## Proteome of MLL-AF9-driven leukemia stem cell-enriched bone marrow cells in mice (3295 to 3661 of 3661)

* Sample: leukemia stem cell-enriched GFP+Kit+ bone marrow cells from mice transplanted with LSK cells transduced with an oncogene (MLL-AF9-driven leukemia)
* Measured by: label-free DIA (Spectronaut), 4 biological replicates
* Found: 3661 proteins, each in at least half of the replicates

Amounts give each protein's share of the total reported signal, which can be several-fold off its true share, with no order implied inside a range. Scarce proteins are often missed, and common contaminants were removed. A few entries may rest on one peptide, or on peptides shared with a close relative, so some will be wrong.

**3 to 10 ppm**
* Aladin (Aaas)
* 1-acylglycerol-3-phosphate O-acyltransferase ABHD5 (Abhd5)
* Tartrate-resistant acid phosphatase type 5 (Acp5)
* Malonate--CoA ligase ACSF3, mitochondrial (Acsf3)
* Long-chain-fatty-acid--CoA ligase 4 (Acsl4)
* Alpha-actinin-3 (Actn3)
* Disintegrin and metalloproteinase domain-containing protein 9 (Adam9)
* Afadin (Afdn)
* Aftiphilin (Aftph)
* Protein argonaute-2 (Ago2)
* Type-1 angiotensin II receptor-associated protein (Agtrap)
* Protein ELYS (Ahctf1)
* Allograft inflammatory factor 1 (Aif1)
* Ferroptosis suppressor protein 1 (Aifm2)
* Interferon-inducible protein AIM2 (Aim2)
* GTP:AMP phosphotransferase AK3, mitochondrial (Ak3)
* Aldose reductase-related protein 2 (Akr1b8)
* RAC-beta serine/threonine-protein kinase (Akt2)
* Aldehyde dehydrogenase X, mitochondrial (Aldh1b1)
* RNA demethylase ALKBH5 (Alkbh5)
* Protein angel homolog 2 (Angel2)
* Anthrax toxin receptor 2 (Antxr2)
* Beta-2-glycoprotein 1 (Apoh)
* Rho GTPase-activating protein 18 (Arhgap18)
* ADP-ribosylation factor-like protein 3 (Arl3)
* Sarcoplasmic/endoplasmic reticulum calcium ATPase regulator ARLN (Arln)
* V-type proton ATPase 116 kDa subunit a 1 (Atp6v0a1)
* BCAS3 microtubule associated cell migration factor (Bcas3)
* BRCA2 and CDKN1A-interacting protein (Bccip)
* BSD domain-containing protein 1 (Bsdc1)
* Bone marrow stromal antigen 2 (Bst2)
* Complement C4-B (C4b)
* C5a anaphylatoxin chemotactic receptor 1 (C5ar1)
* Calcium/calmodulin-dependent protein kinase type II subunit delta (Camk2d)
* Calpain-2 catalytic subunit (Capn2)
* Carbonyl reductase [NADPH] 2 (Cbr2)
* Coiled-coil domain-containing protein 6 (Ccdc6)
* Coiled-coil domain-containing protein 91 (Ccdc91)
* Cyclin-K (Ccnk)
* Monocyte differentiation antigen CD14 (Cd14)
* Anaphase-promoting complex subunit CDC26 (Cdc26)
* CDC42 small effector protein 2 (Cdc42se2)
* Cyclin-dependent kinase 12 (Cdk12)
* Cyclin-dependent kinase 17 (Cdk17)
* Cerebral dopamine neurotrophic factor (Cdnf)
* Chromatin assembly factor 1 subunit A (Chaf1a)
* Serine/threonine-protein kinase Chk1 (Chek1)
* Chondroitin sulfate synthase 1 (Chsy1)
* Cytosolic iron-sulfur assembly component 2A (Ciao2a)
* Protein CIP2A (Cip2a)
* CDGSH iron-sulfur domain-containing protein 1 (Cisd1)
* Cyclin-dependent kinases regulatory subunit 1 (Cks1b)
* C-type lectin domain family 4 member A (Clec4a)
* Citramalyl-CoA lyase, mitochondrial (Clybl)
* CCR4-NOT transcription complex subunit 10 (Cnot10)
* Collagen alpha-1(I) chain (Col1a1)
* COMM domain-containing protein 1 (Commd1)
* Oxygen-dependent coproporphyrinogen-III oxidase, mitochondrial (Cpox)
* Carboxypeptidase Q (Cpq)
* Cysteine-rich protein 2 (Crip2)
* Adapter molecule crk (Crk)
* Chondroitin sulfate N-acetylgalactosaminyltransferase 2 (Csgalnact2)
* Procathepsin L (Ctsl)
* CWF19-like protein 2 (Cwf19l2)
* CXXC-type zinc finger protein 1 (Cxxc1)
* Cytochrome P450 4F3 (Cyp4f3)
* Disabled homolog 2 (Dab2)
* ATP-dependent RNA helicase DDX3Y (Ddx3y)
* Probable ATP-dependent RNA helicase DDX41 (Ddx41)
* DNA fragmentation factor subunit alpha (Dffa)
* Deoxyguanosine kinase, mitochondrial (Dguok)
* Dehydrogenase/reductase SDR family member 7B (Dhrs7b)
* Dimethyladenosine transferase (Dimt1)
* DIS3-like exonuclease 2 (Dis3l2)
* Disks large-associated protein 4 (Dlgap4)
* DnaJ homolog subfamily A member 3, mitochondrial (Dnaja3)
* DnaJ homolog subfamily B member 4 (Dnajb4)
* Kinetochore-associated protein DSN1 homolog (Dsn1)
* Dual specificity protein phosphatase 3 (Dusp3)
* Segment polarity protein dishevelled homolog DVL-2 (Dvl2/Dvl3)
* Eosinophil cationic protein 1 (Ear1)
* Eosinophil cationic protein 2 (Ear2)
* EF-hand calcium-binding domain-containing protein 3 (Efcab3)
* Probable RNA-binding protein EIF1AD (Eif1ad)
* Translation initiation factor eIF2B subunit alpha (Eif2b1)
* Very long chain fatty acid elongase 5 (Elovl5)
* ER membrane protein complex subunit 3 (Emc3)
* Enolase-phosphatase E1 (Enoph1)
* E1A-binding protein p400 (Ep400)
* Epidermal growth factor receptor kinase substrate 8 (Eps8)
* Eosinophil peroxidase (Epx)
* Ena/VASP-like protein (Evl)
* Fatty acid-binding protein, adipocyte (Fabp4)
* Uncharacterized protein FAM241A (Fam241a)
* Fibrinogen beta chain (Fgb)
* Fibrinogen gamma chain (Fgg)
* Protein farnesyltransferase/geranylgeranyltransferase type-1 subunit alpha (Fnta)
* Plasma alpha-L-fucosidase (Fuca2)
* N-acetylgalactosaminyltransferase 7 (Galnt7)
* Growth arrest-specific protein 7 (Gas7)
* GTPase IMAP family member 4 (Gimap4)
* DNA replication complex GINS protein PSF2 (Gins2)
* Glycerol kinase (Gk)
* Glutaredoxin-related protein 5, mitochondrial (Glrx5)
* Glycerol-3-phosphate dehydrogenase [NAD(+)], cytoplasmic (Gpd1)
* G-rich sequence factor 1 (Grsf1)
* General transcription factor 3C polypeptide 1 (Gtf3c1)
* Histone H2A type 2-C (H2ac20/Hist2h2aa1)
* Holocytochrome c-type synthase (Hccs)
* Huntingtin-interacting protein 1 (Hip1)
* Non-histone chromosomal protein HMG-14 (Hmgn1)
* Heat shock protein beta-1 (Hspb1)
* Interferon-activable protein 204 (Ifi204)
* Gamma-interferon-inducible lysosomal thiol reductase (Ifi30)
* Interferon-induced helicase C domain-containing protein 1 (Ifih1)
* Interferon-induced transmembrane protein 3 (Ifitm3)
* Immunoglobulin kappa constant (Igkc)
* Interferon-inducible GTPase 1 (Iigp1)
* Inhibitor of nuclear factor kappa-B kinase subunit beta (Ikbkb)
* SOSS complex subunit C (Inip)
* Immunity-related GTPase family M protein 1 (Irgm1)
* Isochorismatase domain-containing protein 2A (Isoc2a)
* Integrin beta-2-like protein (Itgb2l)
* Bifunctional arginine demethylase and lysyl-hydroxylase JMJD6 (Jmjd6)
* Potassium voltage-gated channel subfamily A member 5 (Kcna5)
* Kinesin-like protein KIF13A (Kif13a)
* Kinesin-like protein KIF1B (Kif1b)
* Kinetochore-associated protein 1 (Kntc1)
* Krev interaction trapped protein 1 (Krit1)
* Keratin, type I cytoskeletal 20 (Krt20)
* Ragulator complex protein LAMTOR2 (Lamtor2)
* Ragulator complex protein LAMTOR3 (Lamtor3)
* LEM domain-containing protein 2 (Lemd2)
* Galectin-3-binding protein (Lgals3bp)
* Lipase maturation factor 2 (Lmf2)
* Lysophospholipid acyltransferase 5 (Lpcat3)
* Leucine-rich repeat-containing protein 25 (Lrrc25)
* Leucine-rich repeat-containing protein 40 (Lrrc40)
* Leucine-rich repeat-containing protein 57 (Lrrc57)
* Large subunit GTPase 1 homolog (Lsg1)
* U6 snRNA-associated Sm-like protein LSm5 (Lsm5)
* Lymphocyte antigen 6C2 (Ly6c2)
* Mediator of RNA polymerase II transcription subunit 15 (Med15)
* Mediator of RNA polymerase II transcription subunit 29 (Med29)
* Menin (Men1)
* Allergin-1 (Milr1)
* Protein MIX23 (Mix23)
* Myeloid leukemia factor 2 (Mlf2)
* Matrix metalloproteinase-9 (Mmp9)
* Myeloid cell nuclear differentiation antigen-like protein (Mndal)
* Mitochondrial pyruvate carrier 2 (Mpc2)
* MRG/MORF4L-binding protein (Mrgbp)
* Large ribosomal subunit protein uL10m (Mrpl10)
* Large ribosomal subunit protein mL40 (Mrpl40)
* Small ribosomal subunit protein mS40 (Mrps18b)
* Small ribosomal subunit protein mS23 (Mrps23)
* Small ribosomal subunit protein uS9m (Mrps9)
* Bifunctional methylenetetrahydrofolate dehydrogenase/cyclohydrolase, mitochondrial (Mthfd2)
* Myotubularin-related protein 9 (Mtmr9)
* Metaxin-2 (Mtx2)
* Myosin-binding protein C, fast-type (Mybpc2)
* Myelin expression factor 2 (Myef2)
* Myosin-3 (Myh3)
* Unconventional myosin-Ie (Myo1e)
* H/ACA ribonucleoprotein complex non-core subunit NAF1 (Naf1)
* Baculoviral IAP repeat-containing protein 1b (Naip2)
* Condensin-2 complex subunit D3 (Ncapd3)
* Nuclear receptor coactivator 3 (Ncoa3)
* Protein Niban 2 (Niban2)
* Omega-amidase NIT2 (Nit2)
* RNA-binding protein NOB1 (Nob1)
* Polynucleotide 5'-hydroxyl-kinase NOL9 (Nol9)
* Nucleolar protein 14 (Nop14)
* NPC intracellular cholesterol transporter 1 (Npc1)
* Bis(5'-nucleosyl)-tetraphosphatase [asymmetrical] (Nudt2)
* Optineurin (Optn)
* Oxysterol-binding protein-related protein 11 (Osbpl11)
* MLV-related proviral Env polyprotein (P10404)
* Prolyl 4-hydroxylase subunit alpha-1 (P4ha1)
* Pre-B-cell leukemia transcription factor-interacting protein 1 (Pbxip1)
* mRNA (2'-O-methyladenosine-N(6)-)-methyltransferase (Pcif1)
* Astrocytic phosphoprotein PEA-15 (Pea15)
* Peroxisomal membrane protein PEX14 (Pex14)
* Platelet factor 4 (Pf4)
* Peptidoglycan recognition protein 1 (Pglyrp1)
* PH-interacting protein (Phip)
* Phosphatidylinositol 4-kinase type 2-alpha (Pi4k2a)
* Piezo-type mechanosensitive ion channel component 1 (Piezo1)
* GPI-anchor transamidase component PIGS (Pigs)
* Phosphatidylinositol 4,5-bisphosphate 3-kinase catalytic subunit gamma isoform (Pik3cg)
* Phosphatidylinositol 5-phosphate 4-kinase type-2 gamma (Pip4k2c)
* Phospholipase B-like 1 (Plbd1)
* Putative phospholipase B-like 2 (Plbd2)
* 5'-3' exonuclease PLD4 (Pld4)
* Procollagen-lysine,2-oxoglutarate 5-dioxygenase 1 (Plod1)
* GDP-fucose protein O-fucosyltransferase 1 (Pofut1)
* DNA-directed RNA polymerase II subunit RPB11 (Polr2j)
* Periphilin-1 (Pphln1)
* Nuclear inhibitor of protein phosphatase 1 (Ppp1r8)
* PRA1 family protein 2 (Praf2)
* Proteoglycan 3 (Prg3)
* Serine/threonine-protein kinase PRP4 homolog (Prp4k)
* Peptidyl-tRNA hydrolase 2, mitochondrial (Ptrh2)
* Splicing factor C9orf78 homolog (Q3TQI7)
* Transcriptional regulator QRICH1 (Qrich1)
* Rab3 GTPase-activating protein catalytic subunit (Rab3gap1)
* Rab GTPase-activating protein 1 (Rabgap1)
* Cell cycle checkpoint control protein RAD9A (Rad9a)
* Ras-related protein Ral-A (Rala)
* Ras-related protein Rap-2c (Rap2c)
* RAS protein activator like-3 (Rasal3)
* Ras association domain-containing protein 4 (Rassf4)
* RNA-binding protein 5 (Rbm5)
* Reticulocalbin-2 (Rcn2)
* Reticulophagy regulator 3 (Retreg3)
* Chaperone Ric-8A (Ric8a)
* E3 ubiquitin-protein ligase Rnf220 (Rnf220)
* E3 ubiquitin-protein ligase RNF31 (Rnf31)
* Regulation of nuclear pre-mRNA domain-containing protein 1A (Rprd1a)
* Ras-related protein R-Ras (Rras)
* Arginine/serine-rich protein 1 (Rsrp1)
* Runt-related transcription factor 1 (Runx1)
* Histone deacetylase complex subunit SAP30 (Sap30)
* Protein scribble homolog (Scrib)
* Syntenin-1 (Sdcbp)
* Serpin H1 (Serpinh1)
* Shieldin complex subunit 2 (Shld2)
* Solute carrier family 12 member 6 (Slc12a6)
* Solute carrier family 12 member 9 (Slc12a9)
* Solute carrier family 35 member F6 (Slc35f6)
* Stromal membrane-associated protein 2 (Smap2)
* Histone-lysine N-methyltransferase SMYD3 (Smyd3)
* Protein-lysine N-trimethyltransferase SMYD5 (Smyd5)
* Serum response factor-binding protein 1 (Srfbp1)
* Stefin-3 (Stfa3)
* Stimulator of interferon genes protein (Sting1)
* Steryl-sulfatase (Sts)
* Syntaxin-18 (Stx18)
* Formylglycine-generating enzyme (Sumf1)
* Supervillin (Svil)
* Transcription initiation factor TFIID subunit 6 (Taf6)
* Protein TASOR (Tasor)
* Tubulin-specific chaperone C (Tbcc)
* F-box-like/WD repeat-containing protein TBL1X (Tbl1x)
* Thromboxane-A synthase (Tbxas1)
* Tyrosyl-DNA phosphodiesterase 1 (Tdp1)
* Terminal nucleotidyltransferase 4B (Tent4b)
* Transforming growth factor beta-1 proprotein (Tgfb1)
* Protein THEMIS2 (Themis2)
* THO complex subunit 3 (Thoc3)
* THO complex subunit 6 homolog (Thoc6)
* Dolichyl-diphosphooligosaccharide--protein glycosyltransferase subunit TMEM258 (Tmem258)
* Torsin-1B (Tor1b)
* EKC/KEOPS complex subunit Tp53rkb (Tp53rkb)
* Tumor necrosis factor receptor type 1-associated DEATH domain protein (Tradd)
* Pachytene checkpoint protein 2 homolog (Trip13)
* Transient receptor potential cation channel subfamily V member 2 (Trpv2)
* tRNA-splicing endonuclease subunit Sen34 (Tsen34)
* Elongation factor Ts, mitochondrial (Tsfm)
* Tubulin--tyrosine ligase-like protein 12 (Ttll12)
* Tumor suppressor candidate gene 1 protein homolog (Tusc1)
* Thioredoxin domain-containing protein 5 (Txndc5)
* Thioredoxin-interacting protein (Txnip)
* Ubiquitin conjugation factor E4 B (Ube4b)
* UBX domain-containing protein 7 (Ubxn7)
* Something about silencing protein 10 (Utp3)
* Vacuolar protein sorting-associated protein 26C (Vps26c)
* Vacuolar protein sorting-associated protein 37B (Vps37b)
* Vacuolar protein sorting-associated protein 51 homolog (Vps51)
* Vacuolar protein sorting-associated protein 53 homolog (Vps53)
* WW domain-containing adapter protein with coiled-coil (Wac)
* WASH complex subunit 4 (Washc4)
* WASH complex subunit 5 (Washc5)
* WD repeat and FYVE domain-containing protein 1 (Wdfy1)
* Xanthine dehydrogenase/oxidase (Xdh)
* Zinc finger CCHC domain-containing protein 7 (Zcchc7)
* Zinc finger protein 22 (Znf22)
* Zinc finger protein 638 (Znf638)
* Zinc finger protein 865 (Znf865)

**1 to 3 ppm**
* L-aminoadipate-semialdehyde dehydrogenase-phosphopantetheinyl transferase (Aasdhppt)
* CD166 antigen (Alcam)
* Retinal dehydrogenase 2 (Aldh1a2)
* Fructose-bisphosphate aldolase B (Aldob)
* Ankyrin repeat domain-containing protein 17 (Ankrd17)
* AP-4 complex subunit sigma-1 (Ap4s1)
* ADP-ribosylation factor-related protein 1 (Arfrp1)
* ATP synthase F(0) complex subunit C2, mitochondrial (Atp5mc2/Atp5mc3/Atp5mc1)
* Biotinidase (Btd)
* Mitotic checkpoint serine/threonine-protein kinase BUB1 (Bub1)
* Mitotic checkpoint serine/threonine-protein kinase BUB1 beta (Bub1b)
* Adenylyl cyclase-associated protein 2 (Cap2)
* CD180 antigen (Cd180)
* CD2-associated protein (Cd2ap)
* Cathepsin K (Ctsk)
* Probable ATP-dependent RNA helicase DHX40 (Dhx40)
* Endonuclease domain-containing 1 protein (Endod1)
* Exocyst complex component 2 (Exoc2)
* F-box only protein 28 (Fbxo28)
* Alpha-ketoglutarate-dependent dioxygenase FTO (Fto)
* GRB10-interacting GYF protein 2 (Gigyf2)
* Geminin (Gmnn)
* H-2 class II histocompatibility antigen, A-B alpha chain (H2-Aa)
* Homocysteine-responsive endoplasmic reticulum-resident ubiquitin-like domain member 1 protein (Herpud1)
* Hemopexin (Hpx)
* Heat shock 70 kDa protein 13 (Hspa13)
* Hyccin (Hycc1)
* Intercellular adhesion molecule 1 (Icam1)
* Protein Jumonji (Jarid2)
* Kelch repeat and BTB domain-containing protein 11 (Kbtbd11)
* Lipopolysaccharide-binding protein (Lbp)
* Inner nuclear membrane protein Man1 (Lemd3)
* DNA ligase 3 (Lig3)
* LIM domain-containing protein 1 (Limd1)
* Protein LLP homolog (Llph)
* Leucine-rich repeat serine/threonine-protein kinase 2 (Lrrk2)
* Protein MANBAL (Manbal)
* Methyl-CpG-binding domain protein 3 (Mbd3)
* Alpha-1,3-mannosyl-glycoprotein 2-beta-N-acetylglucosaminyltransferase (Mgat1)
* Small ribosomal subunit protein uS17m (Mrps17)
* Macrophage scavenger receptor types I and II (Msr1)
* Cytochrome c oxidase subunit 3 (mt-Co3)
* Mitochondrial carrier homolog 1 (Mtch1)
* Mitochondrial fission regulator 1-like (Mtfr1l)
* E3 ubiquitin-protein ligase MYCBP2 (Mycbp2)
* NHL repeat-containing protein 3 (Nhlrc3)
* ADP-ribose pyrophosphatase, mitochondrial (Nudt9)
* 2'-5'-oligoadenylate synthase 3 (Oas3)
* Pleckstrin (Plek)
* RNA-binding protein PNO1 (Pno1)
* DNA-directed RNA polymerase I subunit RPA34 (Polr1g)
* Protein PRRC1 (Prrc1)
* RNA-binding protein 33 (Rbm33)
* Sterile alpha motif domain-containing protein 9-like (Samd9l)
* Succinate dehydrogenase cytochrome b560 subunit, mitochondrial (Sdhc)
* Septin-8 (Septin8)
* Serpin B8 (Serpinb8)
* SH3 and PX domain-containing protein 2B (Sh3pxd2b)
* Nucleotide exchange factor SIL1 (Sil1)
* Solute carrier family 12 member 7 (Slc12a7)
* SRA stem-loop-interacting RNA-binding protein, mitochondrial (Slirp)
* Kinetochore protein Spc25 (Spc25)
* Transcription initiation factor TFIID subunit 1 (Taf1)
* THO complex subunit 7 homolog (Thoc7)
* Trinucleotide repeat-containing gene 6C protein (Tnrc6c)
* DNA topoisomerase 2-binding protein 1 (Topbp1)
* EKC/KEOPS complex subunit Tprkb (Tprkb)
* Thioredoxin, mitochondrial (Txn2)
* Vacuolar protein sorting-associated protein 33B (Vps33b)
* Zinc finger protein 143 (Znf143)
* Zinc finger protein 414 (Znf414)

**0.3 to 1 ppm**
* Calaxin (Clxn)
* Macrophage colony-stimulating factor 1 receptor (Csf1r)
* D-glutamate cyclase, mitochondrial (Dglucy)
* Eukaryotic translation initiation factor 4E type 2 (Eif4e2)
* N-acetyltransferase ESCO1 (Esco1)
* FUN14 domain-containing protein 1 (Fundc1)
* Golgi membrane protein 1 (Golm1)
* Mediator of RNA polymerase II transcription subunit 24 (Med24)
* MAPK/MAK/MRK overlapping kinase (Mok)
* Metallothionein-2 (Mt2)
* Myeloid-associated differentiation marker (Myadm)
* Nuclear factor NF-kappa-B p100 subunit (Nfkb2)
* Platelet-activating factor acetylhydrolase IB subunit alpha1 (Pafah1b3)
* 1-phosphatidylinositol 4,5-bisphosphate phosphodiesterase beta-3 (Plcb3)
* Large neutral amino acids transporter small subunit 4 (Slc43a2)

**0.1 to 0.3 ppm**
* Very long chain fatty acid elongase 1 (Elovl1)
* Myomesin-1 (Myom1)